Canis lupus SAFB, Scaffold attachment factor B

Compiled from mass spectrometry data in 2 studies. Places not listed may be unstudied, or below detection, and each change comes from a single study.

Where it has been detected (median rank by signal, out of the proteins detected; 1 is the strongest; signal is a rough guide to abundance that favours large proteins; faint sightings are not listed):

• endothelial colony-forming cells	#930 of 7200 (1 study)
• MDCK cells (Canis lupus familiaris with Influenza A virus)	#580 of 1300 (1 study)
• SI-6 cells (Canis lupus familiaris with Influenza A virus)	#620 of 1300 (1 study)